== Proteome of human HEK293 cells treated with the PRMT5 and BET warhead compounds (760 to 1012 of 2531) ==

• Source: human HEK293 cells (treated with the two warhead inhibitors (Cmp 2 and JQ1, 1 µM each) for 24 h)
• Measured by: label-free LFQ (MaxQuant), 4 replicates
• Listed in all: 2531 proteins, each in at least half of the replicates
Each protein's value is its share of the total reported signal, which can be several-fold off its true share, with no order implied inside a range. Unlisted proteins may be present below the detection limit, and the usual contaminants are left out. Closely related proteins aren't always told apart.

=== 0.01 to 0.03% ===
{"symbol": "ACADVL", "name": "Very long-chain specific acyl-CoA dehydrogenase, mitochondrial"}
{"symbol": "ACP1", "name": "Low molecular weight phosphotyrosine protein phosphatase"}
{"symbol": "ACSL3", "name": "Fatty acid CoA ligase Acsl3"}
{"symbol": "ACTL6A", "name": "Actin-like protein 6A"}
{"symbol": "AFG3L2", "name": "Mitochondrial inner membrane m-AAA protease component AFG3L2"}
{"symbol": "AGL", "name": "Glycogen debranching enzyme"}
{"symbol": "AIMP1", "name": "Aminoacyl tRNA synthase complex-interacting multifunctional protein 1"}
{"symbol": "AK1", "name": "Adenylate kinase isoenzyme 1"}
{"symbol": "AKR7A2", "name": "Aflatoxin B1 aldehyde reductase member 2"}
{"symbol": "ALDH3A2", "name": "Aldehyde dehydrogenase family 3 member A2"}
{"symbol": "ANP32E", "name": "Acidic leucine-rich nuclear phosphoprotein 32 family member E"}
{"symbol": "ANXA6", "name": "Annexin A6"}
{"symbol": "ANXA7", "name": "Annexin A7"}
{"symbol": "AP1G1", "name": "AP-1 complex subunit gamma-1"}
{"symbol": "AP2A1", "name": "AP-2 complex subunit alpha-1"}
{"symbol": "AP2M1", "name": "AP-2 complex subunit mu"}
{"symbol": "ARL3", "name": "ADP-ribosylation factor-like protein 3"}
{"symbol": "ARL8B", "name": "ADP-ribosylation factor-like protein 8B"}
{"symbol": "ARPC1A", "name": "Actin-related protein 2/3 complex subunit 1A"}
{"symbol": "ARPC5", "name": "Actin-related protein 2/3 complex subunit 5"}
{"symbol": "ATP5ME", "name": "ATP synthase F(0) complex subunit e, mitochondrial"}
{"symbol": "ATP5PF", "name": "ATP synthase peripheral stalk subunit F6, mitochondrial"}
{"symbol": "ATP6V0D1", "name": "V-type proton ATPase subunit d 1"}
{"symbol": "ATP6V1A", "name": "V-type proton ATPase catalytic subunit A"}
{"symbol": "ATP6V1B2", "name": "V-type proton ATPase subunit B, brain isoform"}
{"symbol": "BAG2", "name": "BAG family molecular chaperone regulator 2"}
{"symbol": "BAG6", "name": "Large proline-rich protein BAG6"}
{"symbol": "BCLAF1", "name": "Bcl-2-associated transcription factor 1"}
{"symbol": "BICD2", "name": "Protein bicaudal D homolog 2"}
{"symbol": "BPNT1", "name": "3'(2'),5'-bisphosphate nucleotidase 1"}
{"symbol": "BRIX1", "name": "Ribosome biogenesis protein BRX1 homolog"}
{"symbol": "BYSL", "name": "Bystin"}
{"symbol": "BZW1", "name": "eIF5-mimic protein 2"}
{"symbol": "CAD", "name": "Multifunctional protein CAD"}
{"symbol": "CCDC124", "name": "Coiled-coil domain-containing protein 124"}
{"symbol": "CCDC47", "name": "PAT complex subunit CCDC47"}
{"symbol": "CD2AP", "name": "CD2-associated protein"}
{"symbol": "CDC37", "name": "Hsp90 co-chaperone Cdc37"}
{"symbol": "CFL2", "name": "Cofilin-2"}
{"symbol": "CHD4", "name": "Chromodomain-helicase-DNA-binding protein 4"}
{"symbol": "CHMP4B", "name": "Charged multivesicular body protein 4b"}
{"symbol": "CHORDC1", "name": "Cysteine and histidine-rich domain-containing protein 1"}
{"symbol": "CKAP4", "name": "Cytoskeleton-associated protein 4"}
{"symbol": "CKAP5", "name": "Cytoskeleton-associated protein 5"}
{"symbol": "CLIC4", "name": "Chloride intracellular channel protein 4"}
{"symbol": "COPG1", "name": "Coatomer subunit gamma-1"}
{"symbol": "COPS4", "name": "COP9 signalosome complex subunit 4"}
{"symbol": "COPS6", "name": "COP9 signalosome complex subunit 6"}
{"symbol": "COPS8", "name": "COP9 signalosome complex subunit 8"}
{"symbol": "COPZ1", "name": "Coatomer subunit zeta-1"}
{"symbol": "CPD", "name": "Carboxypeptidase D"}
{"symbol": "CPVL", "name": "Probable serine carboxypeptidase CPVL"}
{"symbol": "CTNNA1", "name": "Catenin alpha-1"}
{"symbol": "CTSB", "name": "Cathepsin B"}
{"symbol": "CUL4B", "name": "Cullin-4B"}
{"symbol": "CYC1", "name": "Cytochrome c1, heme protein, mitochondrial"}
{"symbol": "CYFIP1", "name": "Cytoplasmic FMR1-interacting protein 1"}
{"symbol": "DBN1", "name": "Drebrin"}
{"symbol": "DDX19A/DDX19B", "name": "ATP-dependent RNA helicase DDX19A"}
{"symbol": "DDX39A", "name": "ATP-dependent RNA helicase DDX39A"}
{"symbol": "DIABLO", "name": "Diablo IAP-binding mitochondrial protein"}
{"symbol": "DNAJA2", "name": "DnaJ homolog subfamily A member 2"}
{"symbol": "DNPH1", "name": "5-hydroxymethyl-dUMP N-hydrolase"}
{"symbol": "DRG1", "name": "Developmentally-regulated GTP-binding protein 1"}
{"symbol": "DSP", "name": "Desmoplakin"}
{"symbol": "DTYMK", "name": "Thymidylate kinase"}
{"symbol": "DYNC1LI1", "name": "Cytoplasmic dynein 1 light intermediate chain 1"}
{"symbol": "EIF3G", "name": "Eukaryotic translation initiation factor 3 subunit G"}
{"symbol": "EIF3J", "name": "Eukaryotic translation initiation factor 3 subunit J"}
{"symbol": "EIF3M", "name": "Eukaryotic translation initiation factor 3 subunit M"}
{"symbol": "ELOC", "name": "Elongin-C"}
{"symbol": "EPPK1", "name": "Epiplakin"}
{"symbol": "ERO1A", "name": "ERO1-like protein alpha"}
{"symbol": "ESYT1", "name": "Extended synaptotagmin-1"}
{"symbol": "ETFB", "name": "Electron transfer flavoprotein subunit beta"}
{"symbol": "FAM98B", "name": "Protein FAM98B"}
{"symbol": "FARSA", "name": "Phenylalanine--tRNA ligase alpha subunit"}
{"symbol": "FAU", "name": "Ubiquitin-like FUBI-ribosomal protein eS30 fusion protein"}
{"symbol": "FDFT1", "name": "Squalene synthase"}
{"symbol": "FH", "name": "Fumarate hydratase, mitochondrial"}
{"symbol": "G3BP2", "name": "Ras GTPase-activating protein-binding protein 2"}
{"symbol": "GAPVD1", "name": "GTPase-activating protein and VPS9 domain-containing protein 1"}
{"symbol": "GCLC", "name": "Glutamate--cysteine ligase catalytic subunit"}
{"symbol": "GET3", "name": "ATPase GET3"}
{"symbol": "GGCT", "name": "Gamma-glutamylcyclotransferase"}
{"symbol": "GLA", "name": "Alpha-galactosidase A"}
{"symbol": "GMFB", "name": "Glia maturation factor beta"}
{"symbol": "GMPS", "name": "GMP synthase [glutamine-hydrolyzing]"}
{"symbol": "GNAS", "name": "Guanine nucleotide-binding protein G(s) subunit alpha isoforms short"}
{"symbol": "GNG5/GNG5B", "name": "Guanine nucleotide-binding protein G(I)/G(S)/G(O) subunit gamma-5"}
{"symbol": "GTF2I", "name": "General transcription factor II-I"}
{"symbol": "HACD3", "name": "Very-long-chain (3R)-3-hydroxyacyl-CoA dehydratase 3"}
{"symbol": "HCFC1", "name": "Host cell factor 1"}
{"symbol": "HEBP2", "name": "Heme-binding protein 2"}
{"symbol": "HEXA", "name": "Beta-hexosaminidase subunit alpha"}
{"symbol": "HK1", "name": "Hexokinase-1"}
{"symbol": "HM13", "name": "Signal peptide peptidase"}
{"symbol": "HMGA1", "name": "High mobility group protein HMG-I/HMG-Y"}
{"symbol": "HNRNPUL2", "name": "Heterogeneous nuclear ribonucleoprotein U-like protein 2"}
{"symbol": "IDH3B", "name": "Isocitrate dehydrogenase [NAD] subunit beta, mitochondrial"}
{"symbol": "IDI1", "name": "Isopentenyl-diphosphate Delta-isomerase 1"}
{"symbol": "IGF2BP3", "name": "Insulin-like growth factor 2 mRNA-binding protein 3"}
{"symbol": "IGF2R", "name": "Cation-independent mannose-6-phosphate receptor"}
{"symbol": "IRS4", "name": "Insulin receptor substrate 4"}
{"symbol": "ISOC1", "name": "Isochorismatase domain-containing protein 1"}
{"symbol": "ITGB1", "name": "Integrin beta-1"}
{"symbol": "KPNA3", "name": "Importin subunit alpha-4"}
{"symbol": "LANCL1", "name": "Glutathione S-transferase LANCL1"}
{"symbol": "LAP3", "name": "Cytosol aminopeptidase"}
{"symbol": "LMAN1", "name": "Protein ERGIC-53"}
{"symbol": "LRRC47", "name": "Leucine-rich repeat-containing protein 47"}
{"symbol": "LUC7L2", "name": "Putative RNA-binding protein Luc7-like 2"}
{"symbol": "LUC7L3", "name": "Luc7-like protein 3"}
{"symbol": "MCM4", "name": "DNA replication licensing factor MCM4"}
{"symbol": "MCMBP", "name": "Mini-chromosome maintenance complex-binding protein"}
{"symbol": "MCTS1", "name": "Malignant T-cell-amplified sequence 1"}
{"symbol": "ME1", "name": "NADP-dependent malic enzyme"}
{"symbol": "MKI67", "name": "Proliferation marker protein Ki-67"}
{"symbol": "MOB1B/MOB1A", "name": "MOB kinase activator 1B"}
{"symbol": "MSH2", "name": "DNA mismatch repair protein Msh2"}
{"symbol": "MSH6", "name": "DNA mismatch repair protein Msh6"}
{"symbol": "MTAP", "name": "S-methyl-5'-thioadenosine phosphorylase"}
{"symbol": "MTREX", "name": "Exosome RNA helicase MTR4"}
{"symbol": "MYG1", "name": "MYG1 exonuclease"}
{"symbol": "MYL3/MYL1", "name": "Myosin light chain 3"}
{"symbol": "NAA10", "name": "N-alpha-acetyltransferase 10"}
{"symbol": "NAA50", "name": "N-alpha-acetyltransferase 50"}
{"symbol": "NANS", "name": "N-acetylneuraminate-9-phosphate synthase"}
{"symbol": "NAP1L4", "name": "Nucleosome assembly protein 1-like 4"}
{"symbol": "NAPA", "name": "Alpha-soluble NSF attachment protein"}
{"symbol": "NCKAP1", "name": "Nck-associated protein 1"}
{"symbol": "NDUFB10", "name": "NADH dehydrogenase [ubiquinone] 1 beta subcomplex subunit 10"}
{"symbol": "NDUFB9", "name": "NADH dehydrogenase [ubiquinone] 1 beta subcomplex subunit 9"}
{"symbol": "NDUFS1", "name": "NADH-ubiquinone oxidoreductase 75 kDa subunit, mitochondrial"}
{"symbol": "NDUFS3", "name": "NADH dehydrogenase [ubiquinone] iron-sulfur protein 3, mitochondrial"}
{"symbol": "NMT1", "name": "Glycylpeptide N-tetradecanoyltransferase 1"}
{"symbol": "NSDHL", "name": "Sterol-4-alpha-carboxylate 3-dehydrogenase, decarboxylating"}
{"symbol": "NSF", "name": "Vesicle-fusing ATPase"}
{"symbol": "NUP93", "name": "Nuclear pore complex protein Nup93"}
{"symbol": "NUTF2", "name": "Nuclear transport factor 2"}
{"symbol": "PABPN1", "name": "Polyadenylate-binding protein 2"}
{"symbol": "PAIP1", "name": "Polyadenylate-binding protein-interacting protein 1"}
{"symbol": "PBDC1", "name": "Protein PBDC1"}
{"symbol": "PCYOX1", "name": "Prenylcysteine oxidase 1"}
{"symbol": "PDHB", "name": "Pyruvate dehydrogenase E1 component subunit beta, mitochondrial"}
{"symbol": "PELP1", "name": "Proline-, glutamic acid- and leucine-rich protein 1"}
{"symbol": "PES1", "name": "Pescadillo homolog"}
{"symbol": "PFKP", "name": "ATP-dependent 6-phosphofructokinase, platelet type"}
{"symbol": "PGAM5", "name": "Serine/threonine-protein phosphatase PGAM5, mitochondrial"}
{"symbol": "PGLS", "name": "6-phosphogluconolactonase"}
{"symbol": "PGM1", "name": "Phosphoglucomutase-1"}
{"symbol": "PITPNB", "name": "Phosphatidylinositol transfer protein beta isoform"}
{"symbol": "PITRM1", "name": "Presequence protease, mitochondrial"}
{"symbol": "PM20D2", "name": "Xaa-Arg dipeptidase"}
{"symbol": "PMPCA", "name": "Mitochondrial-processing peptidase subunit alpha"}
{"symbol": "PMPCB", "name": "Mitochondrial-processing peptidase subunit beta"}
{"symbol": "PNPT1", "name": "Polyribonucleotide nucleotidyltransferase 1, mitochondrial"}
{"symbol": "POLR2G", "name": "DNA-directed RNA polymerase II subunit RPB7"}
{"symbol": "PPIL1", "name": "Peptidyl-prolyl cis-trans isomerase-like 1"}
{"symbol": "PPM1G", "name": "Protein phosphatase 1G"}
{"symbol": "PPP1CB", "name": "Serine/threonine-protein phosphatase PP1-beta catalytic subunit"}
{"symbol": "PPP2R2A", "name": "Serine/threonine-protein phosphatase 2A 55 kDa regulatory subunit B alpha isoform"}
{"symbol": "PPP2R5D", "name": "Serine/threonine-protein phosphatase 2A 56 kDa regulatory subunit delta isoform"}
{"symbol": "PPP5C", "name": "Serine/threonine-protein phosphatase 5"}
{"symbol": "PPP6C", "name": "Serine/threonine-protein phosphatase 6 catalytic subunit"}
{"symbol": "PREP", "name": "Prolyl endopeptidase"}
{"symbol": "PRPF40A", "name": "Pre-mRNA-processing factor 40 homolog A"}
{"symbol": "PRPSAP2", "name": "Phosphoribosyl pyrophosphate synthase-associated protein 2"}
{"symbol": "PSMB7", "name": "Proteasome subunit beta type-7"}
{"symbol": "PSMD12", "name": "26S proteasome non-ATPase regulatory subunit 12"}
{"symbol": "PSMG1", "name": "Proteasome assembly chaperone 1"}
{"symbol": "PSPC1", "name": "Paraspeckle component 1"}
{"symbol": "PSPH", "name": "Phosphoserine phosphatase"}
{"symbol": "PUF60", "name": "Poly(U)-binding-splicing factor PUF60"}
{"symbol": "PYGB", "name": "Glycogen phosphorylase, brain form"}
{"symbol": "RAD23B", "name": "UV excision repair protein RAD23 homolog B"}
{"symbol": "RAE1", "name": "mRNA export factor RAE1"}
{"symbol": "RBM12", "name": "RNA-binding protein 12"}
{"symbol": "RBM42", "name": "RNA-binding protein 42"}
{"symbol": "RO60", "name": "RNA-binding protein RO60"}
{"symbol": "RPS10/RPS10P5", "name": "Small ribosomal subunit protein eS10"}
{"symbol": "RRM2", "name": "Ribonucleoside-diphosphate reductase subunit M2"}
{"symbol": "RTRAF", "name": "RNA transcription, translation and transport factor protein"}
{"symbol": "S100A10", "name": "Protein S100-A10"}
{"symbol": "SARNP", "name": "SAP domain-containing ribonucleoprotein"}
{"symbol": "SARS2", "name": "Serine--tRNA ligase, mitochondrial"}
{"symbol": "SBDS", "name": "Ribosome maturation protein SBDS"}
{"symbol": "SCP2", "name": "Sterol carrier protein 2"}
{"symbol": "SEC22B", "name": "Vesicle-trafficking protein SEC22b"}
{"symbol": "SEC23A", "name": "Protein transport protein Sec23A"}
{"symbol": "SEPTIN11", "name": "Septin-11"}
{"symbol": "SEPTIN9", "name": "Septin-9"}
{"symbol": "SF1", "name": "Splicing factor 1"}
{"symbol": "SF3A3", "name": "Splicing factor 3A subunit 3"}
{"symbol": "SF3B2", "name": "Splicing factor 3B subunit 2"}
{"symbol": "SLC1A5", "name": "Neutral amino acid transporter B(0)"}
{"symbol": "SLC3A2", "name": "Amino acid transporter heavy chain SLC3A2"}
{"symbol": "SMARCA4", "name": "SWI/SNF-related matrix-associated actin-dependent regulator of chromatin subfamily A member 4"}
{"symbol": "SMARCA5", "name": "SWI/SNF-related matrix-associated actin-dependent regulator of chromatin subfamily A member 5"}
{"symbol": "SMARCC2", "name": "SWI/SNF complex subunit SMARCC2"}
{"symbol": "SMC3", "name": "Structural maintenance of chromosomes protein 3"}
{"symbol": "SMCHD1", "name": "Structural maintenance of chromosomes flexible hinge domain-containing protein 1"}
{"symbol": "SNRPA1", "name": "U2 small nuclear ribonucleoprotein A'"}
{"symbol": "SNRPB2", "name": "U2 small nuclear ribonucleoprotein B''"}
{"symbol": "SNRPE", "name": "Small nuclear ribonucleoprotein E"}
{"symbol": "SNU13", "name": "NHP2-like protein 1"}
{"symbol": "SRP54", "name": "Signal recognition particle subunit SRP54"}
{"symbol": "SRP68", "name": "Signal recognition particle subunit SRP68"}
{"symbol": "SRP72", "name": "Signal recognition particle subunit SRP72"}
{"symbol": "SRRM2", "name": "Serine/arginine repetitive matrix protein 2"}
{"symbol": "SRRT", "name": "Serrate RNA effector molecule homolog"}
{"symbol": "SRSF10/SRSF12", "name": "Serine/arginine-rich splicing factor 10"}
{"symbol": "SSBP1", "name": "Single-stranded DNA-binding protein, mitochondrial"}
{"symbol": "STAU1", "name": "Double-stranded RNA-binding protein Staufen homolog 1"}
{"symbol": "STX12", "name": "Syntaxin-12"}
{"symbol": "SUPT4H1", "name": "Transcription elongation factor SPT4"}
{"symbol": "SURF4", "name": "Surfeit locus protein 4"}
{"symbol": "TAF15", "name": "TATA-binding protein-associated factor 2N"}
{"symbol": "TBL3", "name": "Transducin beta-like protein 3"}
{"symbol": "TCOF1", "name": "Treacle protein"}
{"symbol": "TFAM", "name": "Transcription factor A, mitochondrial"}
{"symbol": "THOP1", "name": "Thimet oligopeptidase"}
{"symbol": "THRAP3", "name": "Thyroid hormone receptor-associated protein 3"}
{"symbol": "TLE3", "name": "Transducin-like enhancer protein 3"}
{"symbol": "TMED7", "name": "Transmembrane emp24 domain-containing protein 7"}
{"symbol": "TMSB10", "name": "Thymosin beta-10"}
{"symbol": "TOR1AIP1", "name": "Torsin-1A-interacting protein 1"}
{"symbol": "TP53", "name": "Cellular tumor antigen p53"}
{"symbol": "TPD52L2", "name": "Tumor protein D54"}
{"symbol": "TPT1", "name": "Translationally-controlled tumor protein"}
{"symbol": "TSFM", "name": "Elongation factor Ts, mitochondrial"}
{"symbol": "TTLL12", "name": "Tubulin--tyrosine ligase-like protein 12"}
{"symbol": "TUBB6", "name": "Tubulin beta-6 chain"}
{"symbol": "TXNL1", "name": "Thioredoxin-like protein 1"}
{"symbol": "TYMS", "name": "Thymidylate synthase"}
{"symbol": "UAP1", "name": "UDP-N-acetylhexosamine pyrophosphorylase"}
{"symbol": "UBE2A", "name": "Ubiquitin-conjugating enzyme E2 A"}
{"symbol": "UBE2S", "name": "Ubiquitin-conjugating enzyme E2 S"}
{"symbol": "UBQLN2", "name": "Ubiquilin-2"}
{"symbol": "UCHL5", "name": "Ubiquitin carboxyl-terminal hydrolase isozyme L5"}
{"symbol": "UFD1", "name": "Ubiquitin recognition factor in ER-associated degradation protein 1"}
{"symbol": "UFL1", "name": "E3 UFM1-protein ligase 1"}
{"symbol": "UMPS", "name": "Uridine 5'-monophosphate synthase"}
{"symbol": "UNC45A", "name": "Protein unc-45 homolog A"}
{"symbol": "UPF1", "name": "Regulator of nonsense transcripts 1"}
{"symbol": "USP5", "name": "Ubiquitin carboxyl-terminal hydrolase 5"}
{"symbol": "VTA1", "name": "Vacuolar protein sorting-associated protein VTA1 homolog"}
{"symbol": "WDR12", "name": "Ribosome biogenesis protein WDR12"}
{"symbol": "WDR18", "name": "WD repeat-containing protein 18"}
{"symbol": "XPNPEP1", "name": "Xaa-Pro aminopeptidase 1"}
{"symbol": "XRN2", "name": "5'-3' exoribonuclease 2"}
{"symbol": "YARS1", "name": "Tyrosine--tRNA ligase, cytoplasmic"}
{"symbol": "YARS2", "name": "Tyrosine--tRNA ligase, mitochondrial"}